== Pygb (Glycogen phosphorylase, brain form), Mus musculus (entries 1 to 274 of 549) ==

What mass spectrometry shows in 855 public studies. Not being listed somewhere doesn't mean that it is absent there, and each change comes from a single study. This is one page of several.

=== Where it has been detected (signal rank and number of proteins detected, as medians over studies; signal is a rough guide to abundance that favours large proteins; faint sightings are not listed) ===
hippocampal slice culture — no. 27 of 1800 (1 study)
midbrain — no. 50 of 5100 (1 study)
astrocytes — no. 66 of 6800 (2 studies, 56 to 76)
cortical astrocytes — no. 60 of 3900 (2 studies, 57 to 62)
dorsal root ganglion — no. 100 of 7900 (3 studies, 53 to 160)
cortical cultures (Mus musculus with Human alphaherpesvirus 1) — no. 75 of 4100 (1 study)
hippocampal neurons — no. 110 of 7300 (2 studies, 100 to 110)
spinal cord stem cell cultures — no. 91 of 4900 (1 study)
suprachiasmatic nucleus — no. 52 of 1500 (1 study)
cortico-hippocampal neurons — no. 85 of 3800 (1 study)
peripheral nerve — no. 77 of 2900 (1 study)
right atrium — no. 110 of 5500 (2 studies, 65 to 160)
prefrontal cortex — no. 110 of 5600 (4 studies, 76 to 240)
heart infarct border zone — no. 86 of 2900 (1 study)
alveolar type 2 cells — no. 100 of 3700 (1 study)
cortical cultures — no. 110 of 4200 (1 study)
left atrium — no. 130 of 5300 (2 studies, 87 to 170)
left ventricle — no. 130 of 4600 (7 studies, 85 to 220)
hippocampus — no. 120 of 4100 (49 studies, middle half 91 to 190)
spinal cord — no. 110 of 3300 (6 studies, 36 to 230)
lung fibroblasts — no. 160 of 7100 (1 study)
large intestine — no. 170 of 7300 (1 study)
cortical thymic epithelial cells — no. 110 of 2900 (1 study)
thalamus — no. 150 of 5200 (2 studies)
right ventricle — no. 150 of 4800 (4 studies, 83 to 200)
ventral tegmental area — no. 120 of 3200 (1 study)
cerebral cortex — no. 140 of 4400 (16 studies, middle half 120 to 370)
gastrocnemius muscle — no. 120 of 3000 (4 studies, 87 to 2900)
brain — no. 150 of 4400 (44 studies, middle half 98 to 230)
forebrain — no. 160 of 4700 (2 studies, 140 to 180)
sciatic nerve — no. 160 of 4500 (5 studies, 53 to 260)
ventral mesencephalon — no. 95 of 1500 (1 study)
ear dermis — no. 110 of 2000 (1 study)
dorsal root ganglion macrophages — no. 110 of 1900 (1 study)
colon (Mus musculus with Citrobacter rodentium) — no. 180 of 4700 (1 study)
mixed forebrain culture — no. 150 of 3300 (1 study)
medial prefrontal cortex — no. 140 of 2400 (1 study)
medial forebrain bundle — no. 110 of 1500 (1 study)
cardiomyocytes — no. 120 of 1600 (4 studies, 110 to 140)
heart — no. 170 of 3300 (39 studies, middle half 130 to 240)
distal colon — no. 240 of 6000 (1 study)
colon — no. 180 of 3300 (12 studies, middle half 160 to 270)
brainstem — no. 180 of 3300 (1 study)
cultured hippocampal neurons — no. 210 of 4400 (1 study)
liver endothelial cells — no. 210 of 4100 (1 study)
nucleus accumbens — no. 140 of 1700 (4 studies, 140 to 160)
subcutaneous adipose tissue — no. 270 of 6200 (2 studies, 200 to 350)
neocortex — no. 250 of 5100 (1 study)
corpus callosum — no. 250 of 5100 (2 studies, 140 to 360)
cardiac outflow tract — no. 280 of 6200 (1 study)
motor cortex — no. 160 of 2100 (1 study)
dentate gyrus — no. 220 of 3800 (2 studies, 190 to 260)
visceral adipose tissue — no. 290 of 6300 (2 studies, 180 to 400)
liver sinusoidal endothelial cells — no. 300 of 6500 (1 study)
heart left ventricle — no. 180 of 2500 (8 studies, middle half 110 to 190)
proximal colon — no. 290 of 5900 (1 study)
lens fiber cells — no. 180 of 2300 (1 study)
hypothalamus — no. 240 of 3900 (9 studies, middle half 210 to 270)
epididymal white adipose tissue — no. 260 of 4600 (4 studies, 82 to 540)
submandibular gland — no. 240 of 3900 (1 study)
MH22a cells — no. 310 of 6300 (1 study)
spermatogonia — no. 300 of 5900 (2 studies, 280 to 320)
back skin dermis — no. 170 of 1900 (1 study)
cecum — no. 260 of 4200 (1 study)
cortical neurons (Mus musculus with West Nile virus) — no. 280 of 4800 (1 study)
Th2 cells — no. 340 of 7200 (2 studies, 180 to 500)
striatum — no. 280 of 4700 (11 studies, middle half 220 to 330)
caudate putamen — no. 160 of 1500 (1 study)
neural progenitor cells — no. 200 of 2400 (3 studies, 72 to 970)
stomach — no. 370 of 7700 (3 studies, 230 to 510)
dentate gyrus granule cell layer — no. 260 of 3700 (1 study)
LLC cells — no. 320 of 5500 (1 study)
skin fibroblasts — no. 320 of 5400 (1 study)
ML-1 cells — no. 370 of 7000 (1 study)
gonadal white adipose tissue — no. 140 of 1000 (1 study)
olfactory bulb — no. 270 of 3600 (3 studies, 240 to 440)
subcutaneous white adipose tissue — no. 350 of 5900 (2 studies, 300 to 390)
naive CD4+ T cells — no. 270 of 3500 (4 studies, 220 to 480)
hippocampal CA pyramidal cell layer — no. 280 of 3800 (1 study)
sublingual gland — no. 290 of 3900 (1 study)
superior mesenteric artery — no. 230 of 2400 (1 study)
neural retina — no. 380 of 6200 (2 studies, 200 to 560)
embryo head — no. 410 of 7400 (1 study)
glomeruli — no. 480 of 9700 (1 study)
cortex — no. 240 of 2500 (5 studies, 44 to 490)
ovary — no. 400 of 6900 (2 studies, 400 to 410)
gonadal adipose tissue — no. 390 of 6400 (1 study)
cerebellum — no. 310 of 3600 (11 studies, middle half 250 to 420)
skeletal muscle fibers — no. 220 of 1800 (1 study)
nucleus pulposus — no. 340 of 4300 (1 study)
MutuDC cells — no. 420 of 6400 (1 study)
cortical neurons — no. 380 of 4900 (9 studies, middle half 280 to 760)
B16 cells — no. 420 of 5600 (1 study)
frontal cortex — no. 370 of 4200 (3 studies, 300 to 490)
activated CD4+ T cells — no. 390 of 4600 (2 studies, 320 to 470)
iKras PDAC cells — no. 420 of 5100 (1 study)
small mesenteric artery — no. 190 of 1100 (1 study)
adipose tissue — no. 490 of 6500 (1 study)
intestinal smooth muscle — no. 190 of 960 (1 study)
spleen T cells — no. 350 of 3300 (1 study)
mini-oocytes — no. 480 of 6000 (1 study)
urinary catheter (Mus musculus with Enterococcus faecalis) — no. 74 of 140 (1 study)
spleen — no. 510 of 6300 (12 studies, middle half 420 to 880)
spinal cord macrophages — no. 590 of 8400 (1 study)
embryonic heart ventricle — no. 150 of 500 (1 study)
spleen B cells — no. 510 of 5900 (2 studies, 450 to 570)
cortical GFP-negative cells — no. 420 of 3900 (2 studies, 350 to 490)
3T3-L1 adipocytes — no. 380 of 3000 (1 study)
lymph node T cells — no. 580 of 7000 (1 study)
brown adipose tissue — no. 380 of 3000 (10 studies, middle half 310 to 440)
primary neurons — no. 510 of 5000 (2 studies, 160 to 860)
retina — no. 410 of 3000 (16 studies, middle half 190 to 570)
circle of Willis — no. 470 of 4000 (1 study)
lung tumor — no. 530 of 5000 (2 studies, 480 to 580)
thymus — no. 670 of 7800 (3 studies, 450 to 950)
induced regulatory T cells — no. 460 of 3800 (1 study)
activated splenocytes — no. 540 of 5000 (1 study)
thoracic aorta — no. 510 of 4400 (2 studies, 500 to 520)
hepatoma cells — no. 710 of 8600 (1 study)
preosteoclasts — no. 570 of 5600 (1 study)
B cells — no. 610 of 6000 (3 studies, 220 to 620)
fibroblasts — no. 630 of 6400 (2 studies, 460 to 800)
E0771 cells — no. 610 of 6000 (1 study)
back skin — no. 480 of 3600 (1 study)
aorta — no. 420 of 2800 (6 studies, 220 to 820)
B16-F10 cells — no. 690 of 7400 (1 study)
calvarial osteoblasts — no. 560 of 4800 (1 study)
T cells — no. 580 of 5100 (4 studies, 430 to 1000)
aortic root — no. 410 of 2400 (1 study)
naive CD8+ T cells — no. 570 of 4700 (2 studies, 550 to 590)
pericytes — no. 590 of 5000 (1 study)
colon epithelium (Mus musculus with Citrobacter rodentium) — no. 670 of 6300 (1 study)
brain interstitial fluid — no. 190 of 510 (1 study)
posterior presomitic mesoderm — no. 730 of 7400 (1 study)
colonic mucus — no. 330 of 1500 (1 study)
prostate — no. 480 of 3100 (2 studies, 400 to 560)
forepaw — no. 520 of 3500 (1 study)
peritoneal mast cells — no. 610 of 4700 (1 study)
anterior presomitic mesoderm — no. 770 of 7500 (1 study)
spermatocytes — no. 750 of 7000 (1 study)
immortalized macrophages — no. 630 of 4900 (1 study)
middle cerebral artery — no. 290 of 1100 (1 study)
pancreatic cancer organoids — no. 640 of 5100 (1 study)
somites — no. 780 of 7500 (1 study)
type II pneumocytes — no. 360 of 1600 (1 study)
splenic red pulp macrophages — no. 740 of 6400 (1 study)
lung — no. 660 of 5000 (22 studies, middle half 370 to 870)
trachea — no. 330 of 1300 (1 study)
natural killer cells — no. 630 of 4600 (2 studies, 630 to 640)
γδT17 cells — no. 750 of 6100 (1 study)
colon enterocytes — no. 380 of 1500 (1 study)
hematopoietic stem cells — no. 680 of 4900 (2 studies, 490 to 870)
hepatocellular carcinoma tumor — no. 320 of 1100 (1 study)
rectus femoris muscle — no. 510 of 2700 (1 study)
CD4+ T cells — no. 770 of 6100 (9 studies, middle half 520 to 830)
cardiac endothelial cells — no. 460 of 2100 (1 study)
cochlea — no. 360 of 1300 (1 study)
cytotoxic T cells — no. 810 of 6600 (5 studies, 630 to 1000)
aortic arch — no. 440 of 1900 (2 studies, 360 to 520)
activated B cells — no. 890 of 7800 (2 studies, 720 to 1100)
T-cell blasts — no. 650 of 4100 (1 study)
small intestine — no. 790 of 6000 (2 studies, 390 to 1200)
cultured microglia — no. 860 of 7000 (1 study)
embryonic cerebral cortex — no. 810 of 6200 (2 studies, 690 to 920)
kidney glomerulus — no. 970 of 8800 (1 study)
bone marrow-derived macrophages — no. 680 of 4300 (12 studies, middle half 440 to 830)
C2C12 cells — no. 830 of 6100 (2 studies, 810 to 840)
muscle stem cells — no. 820 of 5900 (2 studies, 370 to 1300)
mast cells — no. 880 of 6600 (1 study)
Purkinje cells — no. 560 of 2600 (1 study)
LM3 cells — no. 830 of 5800 (1 study)
marginal zone B cells — no. 770 of 4900 (1 study)
splenic marginal zone B cells — no. 770 of 4900 (1 study)
soleus muscle — no. 650 of 3500 (6 studies, 450 to 1700)
tibialis anterior muscle — no. 490 of 2000 (3 studies, 160 to 520)
testis — no. 830 of 5500 (8 studies, middle half 510 to 1100)
tail tendon — no. 540 of 2300 (1 study)
colon epithelial cells — no. 780 of 4700 (5 studies, 280 to 900)
brain endothelial cells — no. 750 of 4300 (5 studies, 380 to 820)
diaphragm — no. 900 of 6100 (1 study)
GT1-7 cells — no. 700 of 3700 (1 study)
Th17 cells — no. 780 of 4600 (2 studies, 630 to 940)
cerebral microvessels — no. 560 of 2300 (1 study)
skin — no. 600 of 2600 (4 studies, 270 to 1100)
microglia — no. 870 of 5600 (10 studies, middle half 580 to 1200)
colon tuft cells — no. 340 of 830 (1 study)
IMG microglial cells — no. 1000 of 7700 (2 studies, 730 to 1300)
gastric epithelial cells — no. 780 of 4400 (1 study)
tenocytes — no. 940 of 6200 (1 study)
periodontal ligament — no. 270 of 500 (1 study)
blood progenitor cells — no. 1100 of 8300 (1 study)
CD8+ T cells — no. 960 of 6100 (14 studies, middle half 700 to 1300)
neural stem cells — no. 740 of 3600 (4 studies, 28 to 1900)
hippocampal graft (Homo sapiens with Mus musculus) — no. 1100 of 7600 (1 study)
lymph node fibroblastic reticular cells — no. 650 of 2800 (1 study)
tendon — no. 680 of 3000 (2 studies, 640 to 730)
N9 microglia — no. 1000 of 6300 (1 study)
NIH-3T3 cells — no. 860 of 4600 (8 studies, middle half 740 to 1100)
glomerular endothelial cells — no. 810 of 4000 (1 study)
ileum — no. 510 of 1600 (3 studies, 220 to 660)
kidney medullary cells — no. 840 of 4200 (1 study)
ascites — no. 500 of 1500 (2 studies, 360 to 640)
blood basophils — no. 800 of 3700 (1 study)
reprogrammed hepatocytes — no. 810 of 3800 (1 study)
podocytes — no. 980 of 5500 (2 studies, 810 to 1100)
small cell lung cancer cells — no. 1000 of 5700 (1 study)
retinal progenitor cells — no. 920 of 4700 (1 study)
inhibitory forebrain neurons — no. 820 of 3800 (1 study)
head — no. 1000 of 5800 (1 study)
CLU177 cells — no. 860 of 4100 (1 study)
colon absorptive progenitor cells — no. 550 of 1600 (1 study)
Paneth cells (Mus musculus with Salmonella enterica) — no. 920 of 4600 (1 study)
Neuro-2a cells — no. 910 of 4400 (2 studies, 520 to 1300)
blood myeloid cells — no. 1100 of 6000 (1 study)
lung adenocarcinoma cells — no. 1000 of 5500 (1 study)
kidney — no. 1000 of 5200 (24 studies, middle half 700 to 1200)
sperm — no. 920 of 4200 (3 studies, 690 to 1600)
forebrain excitatory neurons — no. 970 of 4700 (1 study)
bone marrow pro/pre-B cells — no. 920 of 4200 (1 study)
cornea — no. 450 of 1000 (2 studies, 300 to 600)
mIMCD-3 cells — no. 1000 of 5100 (2 studies)
Paneth cells — no. 970 of 4600 (1 study)
cortical projection neurons — no. 550 of 1400 (1 study)
colon crypt stem cells — no. 580 of 1600 (1 study)
gonadal white adipocytes — no. 1300 of 7600 (1 study)
colon secretory progenitor cells — no. 500 of 1100 (1 study)
pancreas — no. 1200 of 7000 (3 studies, 930 to 1500)
splenic CD4+ T cells — no. 620 of 1700 (1 study)
peritoneal exudate cells — no. 1000 of 4700 (1 study)
cancer-associated fibroblasts — no. 1100 of 5500 (1 study)
RAW264.7 cells — no. 1100 of 5100 (4 studies, 880 to 2200)
embryonic fibroblasts — no. 1100 of 5000 (25 studies, middle half 750 to 1200)
mesangial cells — no. 920 of 3500 (1 study)
ileum (Mus musculus with Schistosoma mansoni) — no. 510 of 1100 (1 study)
lens — no. 880 of 3100 (2 studies, 750 to 1000)
bone marrow inflammatory monocytes — no. 1300 of 6700 (1 study)
Ba/F3 cells — no. 1100 of 4900 (3 studies, 810 to 1200)
embryo — no. 1200 of 5700 (1 study)
intestine — no. 1200 of 6000 (4 studies, 610 to 2200)
preMegE bone marrow progenitors — no. 1000 of 4200 (1 study)
BV-2 cells — no. 1300 of 6000 (5 studies, 870 to 1500)
macrophages — no. 1200 of 5500 (2 studies)
lung tumor-derived cells — no. 700 of 1800 (1 study)
Y1 cells — no. 970 of 3400 (1 study)
MIN6 cells — no. 1200 of 5600 (2 studies, 1200 to 1300)
BMA3.1A7 cells — no. 1200 of 5500 (1 study)
activated T cells — no. 800 of 2300 (1 study)
jejunum — no. 1300 of 5400 (3 studies, 810 to 1600)
Pfa1 embryonic fibroblasts — no. 750 of 1900 (1 study)
AML cells — no. 1300 of 5600 (1 study)
quadriceps muscle — no. 1100 of 4200 (2 studies, 78 to 2200)
MPC3 cells — no. 890 of 2500 (1 study)
tear fluid — no. 640 of 1300 (2 studies, 630 to 650)
lung neutrophils — no. 1100 of 4000 (2 studies, 1100 to 1200)
oocytes — no. 1100 of 3600 (4 studies, 1000 to 1400)
Pfa1 cells — no. 1200 of 4100 (1 study)
alveolar macrophages — no. 1200 of 4000 (1 study)
glomerulus — no. 1200 of 4100 (4 studies, 660 to 2400)
Hoxb8-derived macrophages — no. 1300 of 5100 (2 studies, 1100 to 1500)
blood plasma — no. 810 of 1900 (2 studies, 740 to 880)
bone marrow-derived macrophages (Mus musculus with Mycobacterium avium) — no. 860 of 2100 (1 study)
bone marrow — no. 1500 of 6200 (3 studies, 960 to 1900)
full-grown oocytes — no. 1200 of 3800 (2 studies, 850 to 1500)
muscle-tendon junction — no. 1100 of 3400 (1 study)
intestinal epithelial cells — no. 1600 of 7300 (1 study)
liver — no. 1400 of 5100 (66 studies, middle half 930 to 2100)
skeletal muscle — no. 1100 of 3300 (11 studies, middle half 310 to 1400)
immortalized bone marrow-derived macrophages — no. 1400 of 5100 (3 studies, 630 to 1800)
Hoxb8-FL cells — no. 1000 of 2600 (1 study)
Hepa 1-6 cells — no. 1600 of 6100 (2 studies, 1200 to 1900)
cerebrospinal fluid — no. 880 of 1900 (3 studies, 760 to 920)
TtT/GF cells — no. 880 of 2000 (1 study)
abscess interface (Mus musculus with Staphylococcus aureus) — no. 950 of 2200 (1 study)
lineage-negative bone marrow cells — no. 1300 of 4000 (1 study)